# Cert1, Ceramide transfer protein, Mus musculus

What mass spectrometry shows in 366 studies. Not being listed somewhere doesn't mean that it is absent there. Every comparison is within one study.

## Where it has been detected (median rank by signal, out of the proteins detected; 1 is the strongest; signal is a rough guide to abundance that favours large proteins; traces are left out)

- N9 microglia | no. 330 of 6300 (1 study)
- NSC-34 cells | no. 600 of 6300 (1 study)
- cortical astrocytes | no. 700 of 6500 (1 study)
- activated splenocytes | no. 1100 of 5000 (1 study)
- pluripotent stem cells | no. 1400 of 7000 (1 study)
- liver sinusoidal endothelial cells | no. 1500 of 6500 (1 study)
- forebrain | no. 1600 of 7600 (1 study)
- brain endothelial cells | no. 1200 of 4300 (5 studies, 950 to 1900)
- mini-oocytes | no. 1500 of 6000 (1 study)
- MH22a cells | no. 1500 of 6300 (1 study)
- gastric epithelial cells | no. 1300 of 4400 (1 study)
- lymph node T cells | no. 1700 of 7000 (1 study)
- MutuDC cells | no. 1600 of 6400 (1 study)
- spermatocytes | no. 1700 of 7000 (1 study)
- intestine | no. 1700 of 6000 (4 studies, 1100 to 3000)
- iKras PDAC cells | no. 1600 of 5100 (1 study)
- Th17 cells | no. 1800 of 6000 (1 study)
- Hoxb8-FL cells | no. 1200 of 2600 (1 study)
- E0771 cells | no. 1800 of 6000 (1 study)
- glomeruli | no. 2400 of 9700 (1 study)
- muscle stem cells | no. 1900 of 5900 (2 studies, 780 to 3000)
- CLU177 cells | no. 1600 of 4100 (1 study)
- alveolar type 2 cells | no. 1600 of 3700 (1 study)
- cytotoxic T cells | no. 2100 of 6600 (5 studies, 1100 to 2400)
- blood myeloid cells | no. 2000 of 6000 (1 study)
- mammary tumor cells | no. 1300 of 2700 (1 study)
- mast cells | no. 2100 of 6600 (1 study)
- heart left ventricle | no. 1700 of 4000 (2 studies, 1400 to 1900)
- bone marrow-derived macrophages | no. 2100 of 6200 (8 studies, middle half 1400 to 2400)
- skin fibroblasts | no. 2000 of 5400 (1 study)
- bone marrow inflammatory monocytes | no. 2200 of 6700 (1 study)
- activated CD4+ T cells | no. 1900 of 4600 (2 studies, 1700 to 2100)
- lung neutrophils | no. 1700 of 4000 (2 studies, 1700 to 1800)
- striatum | no. 2300 of 7200 (4 studies, 2000 to 4100)
- liver endothelial cells | no. 1800 of 4100 (1 study)
- podocytes | no. 2400 of 7400 (1 study)
- preosteoclasts | no. 2100 of 5600 (1 study)
- colon epithelial cells | no. 2200 of 5800 (4 studies, 1800 to 2400)
- spermatogonia | no. 2200 of 5900 (2 studies, 2100 to 2300)
- bone marrow neutrophils | no. 1800 of 4000 (3 studies, 1600 to 2800)
- pancreatic islets | no. 2500 of 7200 (4 studies, 2300 to 3300)
- kidney glomerulus | no. 2800 of 8800 (1 study)
- BV-2 cells | no. 2500 of 7100 (2 studies)
- thalamus | no. 2800 of 8800 (1 study)
- synovial fluid cells | no. 1700 of 3100 (1 study)
- natural killer cells | no. 2000 of 4600 (2 studies, 1400 to 2600)
- macrophages | no. 2200 of 5500 (2 studies, 1700 to 2800)
- intestinal crypts | no. 1900 of 4100 (1 study)
- hippocampus | no. 2500 of 6900 (8 studies, middle half 2100 to 3400)
- AML cells | no. 2300 of 5600 (1 study)
- alveolar macrophages | no. 1900 of 4000 (1 study)
- pericytes | no. 2200 of 5000 (1 study)
- embryo head | no. 2700 of 7400 (1 study)
- primary myoblasts | no. 2400 of 6000 (1 study)
- γδT17 cells | no. 2400 of 6100 (1 study)
- Hoxb8-derived macrophages | no. 2200 of 5100 (2 studies, 2100 to 2400)
- late 2-cell embryo | no. 2300 of 5200 (2 studies)
- C2C12 cells | no. 2500 of 6100 (2 studies)
- AML12 cells | no. 2000 of 4100 (3 studies, 1900 to 2100)
- LLC cells | no. 2400 of 5500 (1 study)
- blood basophils | no. 1900 of 3700 (1 study)
- epididymal white adipose tissue | no. 2400 of 5500 (4 studies, 1900 to 3600)
- Paneth cells | no. 2200 of 4600 (1 study)
- Hepa 1-6 cells | no. 2800 of 7800 (1 study)
- cerebellum | no. 2700 of 6800 (2 studies, 2100 to 3300)
- nucleus pulposus | no. 2100 of 4300 (1 study)
- Paneth cells (Mus musculus with Salmonella enterica) | no. 2200 of 4600 (1 study)
- Th2 cells | no. 2800 of 7200 (2 studies, 2500 to 3000)
- spinal cord macrophages | no. 3000 of 8400 (1 study)
- splenic red pulp macrophages | no. 2600 of 6400 (1 study)
- full-grown oocytes | no. 2100 of 4200 (1 study)
- glomerular endothelial cells | no. 2100 of 4000 (1 study)
- small cell lung cancer cells | no. 2500 of 5700 (1 study)
- immortalized bone marrow-derived macrophages | no. 2300 of 4800 (4 studies, 940 to 2400)
- blood progenitor cells | no. 3000 of 8300 (1 study)
- stomach | no. 2900 of 7700 (3 studies, 2500 to 3700)
- pancreatic epithelial cells | no. 2400 of 5400 (1 study)
- ML-1 cells | no. 2800 of 7000 (1 study)
- pancreas | no. 2900 of 7400 (2 studies, 2700 to 3000)
- bEnd.3 cells | no. 2500 of 5300 (2 studies, 2400 to 2600)
- CD4+ T cells | no. 2800 of 6600 (6 studies, 2200 to 3500)
- pancreatic cancer organoids | no. 2400 of 5100 (1 study)
- peripheral nerve | no. 1900 of 2900 (1 study)
- LM3 cells | no. 2600 of 5800 (1 study)
- cultured microglia | no. 2900 of 7000 (1 study)
- diaphragm | no. 2700 of 6100 (1 study)
- dorsal root ganglion | no. 3100 of 7900 (3 studies, 2700 to 3600)
- hematopoietic progenitor cells | no. 2800 of 6600 (1 study)
- jejunum | no. 3100 of 7600 (2 studies, 2600 to 3500)
- tenocytes | no. 2800 of 6200 (1 study)
- embryonic fibroblasts | no. 2800 of 6400 (18 studies, middle half 2600 to 3500)
- cerebral cortex | no. 2900 of 6700 (6 studies, 2500 to 4800)
- hepatoma cells | no. 3300 of 8600 (1 study)
- NIH-3T3 cells | no. 2700 of 5800 (4 studies, 1700 to 4200)
- lung | no. 2900 of 6600 (11 studies, middle half 2700 to 3400)
- CD8+ T cells | no. 3000 of 6700 (11 studies, middle half 2600 to 3700)
- peritoneal mast cells | no. 2500 of 4700 (1 study)
- kidney | no. 2800 of 5800 (18 studies, middle half 2400 to 2900)
- rectus femoris muscle | no. 1900 of 2700 (1 study)
- pancreatic cancer cells | no. 3100 of 7100 (1 study)
- glomerulus | no. 2800 of 6100 (3 studies, 2600 to 3200)
- lung fibroblasts | no. 3100 of 7100 (1 study)
- immortalized macrophages | no. 2600 of 4900 (1 study)
- large intestine | no. 3100 of 7300 (1 study)
- late 1-cell embryo | no. 2700 of 5200 (2 studies, 2400 to 2900)
- CGR8 cells | no. 2900 of 6000 (1 study)
- naive CD4+ T cells | no. 2500 of 4500 (1 study)
- peritoneal exudate cells | no. 2500 of 4700 (1 study)
- cancer-associated fibroblasts | no. 2700 of 5500 (1 study)
- IMG microglial cells | no. 3300 of 7700 (2 studies, 2900 to 3700)
- calvarial osteoblasts | no. 2600 of 4800 (1 study)
- skeletal muscle | no. 2700 of 5100 (4 studies, 1600 to 4700)
- colon | no. 3400 of 8200 (4 studies, 2700 to 5000)
- midbrain | no. 2700 of 5100 (1 study)
- bone marrow-derived dendritic cells | no. 2100 of 3200 (1 study)
- peritoneal macrophages | no. 3100 of 6800 (1 study)
- RAW264.7 cells | no. 2800 of 5500 (2 studies, 2500 to 3100)
- liver | no. 2900 of 5700 (45 studies, middle half 2400 to 3300)
- cardiac outflow tract | no. 3000 of 6200 (1 study)
- GT1-7 cells | no. 2300 of 3700 (1 study)
- gonadal adipose tissue | no. 3100 of 6400 (1 study)
- spinal cord neural stem cells | no. 2800 of 5400 (1 study)
- testis | no. 3400 of 7800 (4 studies, 2600 to 4900)
- brain | no. 3300 of 7400 (13 studies, middle half 2400 to 4100)
- intestinal organoids | no. 2600 of 4600 (3 studies, 1800 to 3200)
- quadriceps muscle | no. 2500 of 4200 (2 studies, 1400 to 3600)
- small intestine | no. 3000 of 6000 (2 studies, 2600 to 3300)
- Hoxb8-derived neutrophils | no. 2400 of 3900 (1 study)
- sublingual gland | no. 2400 of 3900 (1 study)
- T cells | no. 3200 of 6800 (2 studies, 2400 to 4000)
- prefrontal cortex | no. 3100 of 6200 (3 studies, 2100 to 3400)
- Neuro-2a cells | no. 3300 of 7200 (2 studies, 2400 to 4300)
- fibroblasts | no. 3500 of 7900 (1 study)
- muscle-tendon junction | no. 2300 of 3400 (1 study)
- visceral adipose tissue | no. 3100 of 6300 (2 studies, 2700 to 3600)
- right atrium | no. 2900 of 5500 (2 studies, 2600 to 3300)
- distal colon | no. 3100 of 6000 (1 study)
- KPK cells | no. 2400 of 3700 (1 study)
- cortical neurons | no. 3500 of 7700 (2 studies, 2200 to 4800)
- B16 cells | no. 3000 of 5600 (1 study)
- MII oocytes | no. 2900 of 5200 (2 studies, 2900 to 3000)
- adipose tissue | no. 3300 of 6500 (1 study)
- BMA3.1A7 cells | no. 3000 of 5500 (1 study)
- colon (Mus musculus with Citrobacter rodentium) | no. 2800 of 4700 (1 study)
- lung tumor | no. 3000 of 5500 (1 study)
- kidney medullary cells | no. 2700 of 4200 (1 study)
- kidney tubules | no. 3200 of 6100 (2 studies)
- embryonic stem cells | no. 3400 of 6800 (9 studies, middle half 3200 to 3600)
- subcutaneous adipose tissue | no. 3900 of 8700 (1 study)
- brown adipose tissue | no. 3300 of 6300 (2 studies, 2300 to 4300)
- heart | no. 3200 of 5700 (6 studies, 1700 to 3900)
- bone marrow | no. 3600 of 7600 (2 studies, 3500 to 3800)
- ileum | no. 3300 of 6100 (1 study)
- ovary | no. 3500 of 6900 (2 studies, 2800 to 4100)
- activated B cells | no. 3700 of 7800 (2 studies, 2900 to 4500)
- naive CD8+ T cells | no. 2700 of 4300 (1 study)
- paw skin | no. 3500 of 6900 (2 studies, 3400 to 3600)
- blastocyst | no. 3000 of 5200 (2 studies, 2900 to 3200)
- gonadal white adipocytes | no. 3700 of 7600 (1 study)
- induced regulatory T cells | no. 2600 of 3800 (1 study)
- left atrium | no. 3100 of 5300 (2 studies, 2800 to 3300)
- retina | no. 3700 of 7300 (3 studies, 3200 to 5300)
- subcutaneous white adipose tissue | no. 3300 of 6100 (3 studies, 2100 to 4100)
- sciatic nerve | no. 3400 of 6400 (5 studies, 1900 to 4400)
- reprogrammed hepatocytes | no. 2600 of 3800 (1 study)
- right ventricle | no. 3000 of 4900 (2 studies, 2800 to 3200)
- B cells | no. 3500 of 6800 (2 studies, 3000 to 4000)
- calvaria | no. 2900 of 4600 (1 study)
- left ventricle | no. 3000 of 4800 (2 studies, 2600 to 3300)
- small intestine epithelium | no. 3000 of 4900 (1 study)
- Ba/F3 cells | no. 3200 of 5300 (2 studies, 2900 to 3500)
- proximal colon | no. 3400 of 5900 (1 study)
- lineage-negative bone marrow cells | no. 2800 of 4000 (1 study)
- B16-F10 cells | no. 3800 of 7400 (1 study)
- lung adenocarcinoma cells | no. 3400 of 5500 (1 study)
- microglia | no. 4000 of 7400 (3 studies, 3800 to 4500)
- pelvis | no. 3600 of 6100 (1 study)
- MEF cells | no. 3300 of 5100 (1 study)
- thymus | no. 4200 of 7900 (2 studies, 3000 to 5300)
- thoracic aorta | no. 4200 of 7900 (1 study)
- hippocampal neurons | no. 4000 of 7300 (2 studies, 3700 to 4400)
- nucleus accumbens | no. 3500 of 5400 (1 study)
- neocortex | no. 3400 of 5100 (1 study)
- hypothalamus | no. 3700 of 6000 (3 studies, 2100 to 3900)
- spleen | no. 4200 of 7800 (6 studies, 3200 to 5200)
- forebrain excitatory neurons | no. 3300 of 4700 (1 study)
- mIMCD-3 cells | no. 3400 of 5100 (2 studies, 3000 to 3700)
- femur | no. 3800 of 6200 (1 study)
- forearm bone | no. 3900 of 6400 (1 study)
- posterior presomitic mesoderm | no. 4200 of 7400 (1 study)
- round spermatids | no. 3900 of 6100 (2 studies, 3200 to 4700)
- colon epithelium (Mus musculus with Citrobacter rodentium) | no. 4100 of 6300 (1 study)
- hepatocytes | no. 4500 of 7700 (2 studies, 4200 to 4900)
- neural progenitor cells | no. 4100 of 6300 (1 study)
- anterior presomitic mesoderm | no. 4600 of 7500 (1 study)
- somites | no. 4700 of 7500 (1 study)
- primary neurons | no. 5300 of 9200 (1 study)
- MIN6 cells | no. 5200 of 8300 (1 study)
- intestinal epithelial cells | no. 4900 of 7300 (1 study)
- spinal cord stem cell cultures | no. 5200 of 7700 (1 study)

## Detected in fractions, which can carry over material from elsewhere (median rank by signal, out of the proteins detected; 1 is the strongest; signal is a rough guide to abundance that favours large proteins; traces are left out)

- brown adipose tissue, mitochondria | no. 550 of 4300 (1 study)
- bone marrow neutrophils, neutrophil extracellular traps | no. 700 of 4600 (1 study)
- gonadal white adipocytes, culture medium | no. 1200 of 6900 (1 study)
- bone marrow neutrophils, neutrophil extracellular traps (Mus musculus with SFTS virus) | no. 1100 of 4200 (1 study)
- brain microvessels, microvascular fragments | no. 1700 of 9100 (1 study)
- heart left ventricle, soluble fraction | no. 1400 of 5500 (1 study)
- hippocampus, cytosol | no. 2000 of 7800 (1 study)
- cerebral cortex, cytosol | no. 2200 of 8200 (1 study)
- bone marrow, cytoplasm | no. 2200 of 7300 (1 study)

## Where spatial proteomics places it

- cytoplasm | liver

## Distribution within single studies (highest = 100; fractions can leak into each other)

- glomerular endothelial cells 100, podocytes 45, mesangial cells 34
- BV-2 cells 100, cultured microglia 64, microglia 10
- kidney 100, lung 99, small intestine 95, stomach 87, down to heart 42
- dorsal root ganglion 100, paw skin 73, sciatic nerve 60, dorsal spinal cord 44
- fractions of neural stem cells: cytosol 100, whole 56, nucleus 13

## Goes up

- secreted proteins in concentrated culture supernatant of mouse 9091 pancreatic cancer cells; trametinib plus nintedanib (7 days) vs untreated: 1.6x (n=3)
- primary B cells from mouse lymph nodes, activated in culture; LPS + IL-4 stimulation vs naive: 1.7x (n=3)
- B cells purified from lymph nodes of adult C57BL/6 mice; anti-IgM (40 h) vs naive: 1.6x (n=3)
- CD8+ T cells from wild-type mice; CD3/CD28 stimulation for 48 h vs not stimulated, Foxk1 knockout: 1.5x (n=4)
- neutrophils differentiated from mouse Hoxb8 cells for 4 days vs mouse Hoxb8 cell-derived progenitors, before differentiation; day 4 neutrophils vs day 0 progenitors, control cells: 2x (n=3)
- oocyte-like cells (mini-oocytes) induced in culture from mouse embryonic stem cells vs fully grown oocytes collected from ovaries of mice; 4F mini-oocytes (day 21) vs in vivo fully grown oocytes: 2.6x (n=3)
- oocyte-like cells (mini-oocytes) induced in culture from mouse embryonic stem cells vs fully grown oocytes collected from ovaries of mice; 8F mini-oocytes (day 21) vs in vivo fully grown oocytes: 1.6x (n=3)

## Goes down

- EpCAM+ colonic epithelial cells sorted from distal colon of C57BL/6 mice; wild-type C. rodentium-attached cells (6 dpi) vs uninfected: 1.9x (n=3)
- EpCAM+ colonic epithelial cells sorted from distal colon of C57BL/6 mice; CRM12 C. rodentium-attached cells (6 dpi) vs uninfected: 2.1x (n=3)
- EpCAM+ colonic epithelial cells sorted from distal colon of C57BL/6 mice; C. rodentium-attached vs non-attached cells, CRM12 infection at 6 dpi: 1.4x (n=3)
- mouse embryonic fibroblasts and early iPSC colonies during reprogramming with Yamanaka factors; CYLD-deficient vs wild-type, day 3 of reprogramming: 1.7x (n=3)
- mouse embryonic fibroblasts and early iPSC colonies during reprogramming with Yamanaka factors; CYLD-deficient vs wild-type, day 4 of reprogramming: 2.2x (n=3)
- mouse embryonic stem cell-derived gastruloids; 120 h vs 0 h: 1.7x (n=3)
- Slc33a1 knockout KPK mouse lung cancer cells; Slc33a1 knockout with empty vector vs Slc33a1 cDNA add-back: 1.4x (n=3)
- liver of C57BL/6N-background mice; Apc/Smad4 intestinal cancer cachexia vs wild-type littermates, females: 1.4x (n=2)
- mouse MH22a hepatoma cells; tirapazamine-resistant subline (kept in 5 µM tirapazamine) vs parental line: 1.7x (n=3)
- oocytes isolated from mouse ovaries; postnatal day 21 vs day 15: 2.6x (n=6)
- sorted male germ cells from mouse testis; zygotene vs leptotene spermatocytes: 3x (n=3)

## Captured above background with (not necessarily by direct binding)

- streptavidin pull-downs of APEX2-biotinylated proteins from the substantia nigra pars compacta of adult mice with Anxa1-Cre-targeted dopamine neurons; Anxa1-Cre APEX2 pull-down vs Cre-negative control, Lrrk2 G2019S vehicle: quantified only in G2019S vehicle (n=3)

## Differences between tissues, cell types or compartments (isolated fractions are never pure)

- extracellular vesicles from mouse 4T1 breast cancer cells; MoVes vs large EVs: 1.6x lower (n=3)
- Mus musculus; isolated brain endothelial cells vs full brain tissue: 2.9x higher (n=4)
- Mus musculus; dorsal spinal cord vs dorsal root ganglia: 2.2x lower (n=6)
- Mus musculus; kidney vs brain: 1.4x higher (n=2)
- Mus musculus; kidney vs brain: 1.5x higher (n=2)
- Mus musculus; mesangial cells vs endothelial cells: 2.9x lower (n=5)
- mouse neural stem cells; nucleus vs whole cell input: 4x lower (n=4)
- mouse neural stem cells; nucleus vs cytosol: 7.2x lower (n=4)
- Mus musculus; podocytes vs endothelial cells: 2.2x lower (n=5)

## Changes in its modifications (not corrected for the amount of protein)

- S123 phosphorylation (Q9EQG9): mouse Ba/F3 pro-B cells expressing JAK2; JAK2 V617F vs wild-type JAK2, both untreated: 2.2x lower (n=4)
- S123 phosphorylation (Q9EQG9): mouse Ba/F3 pro-B cells expressing JAK2; EPO vs untreated, wild-type JAK2: 1.7x lower (n=4)
- S126 phosphorylation (Q9EQG9): mouse Ba/F3 pro-B cells expressing JAK2; JAK2 V617F vs wild-type JAK2, both untreated: 2.4x lower (n=4)
- S126 phosphorylation (Q9EQG9): mouse Ba/F3 pro-B cells expressing JAK2; EPO vs untreated, wild-type JAK2: 1.6x lower (n=4)
- S132 and/or S135 phosphorylation (Q9EQG9): mouse embryonic stem cells (E14TG2a) differentiated towards epiblast-like cells; 72 h of epiblast-like cell induction vs untreated: 2.1x higher (n=4)
- S373 phosphorylation (Q9EQG9): mouse NMuMG mammary epithelial cells stably expressing the indicated construct; Fgfr2 lacking exon 18 overexpression vs GFP: 1.5x higher (n=4)
- S377 phosphorylation (Q9EQG9): mouse 3T3-L1 adipocytes differentiated in culture; TNF vs untreated, both insulin-stimulated: 3.7x lower (n=4)
- S377 phosphorylation (Q9EQG9): mouse Ba/F3 pro-B cells expressing JAK2; EPO vs untreated, wild-type JAK2: 1.9x higher (n=4)
- S377 phosphorylation (Q9EQG9): mouse Ba/F3 pro-B cells expressing JAK2; ruxolitinib and EPO vs EPO alone, wild-type JAK2: 4.1x lower (n=4)
- S377 phosphorylation (Q9EQG9): mouse NMuMG mammary epithelial cells stably expressing the indicated construct; Fgfr2 lacking exon 18 overexpression vs GFP: 1.8x higher (n=4)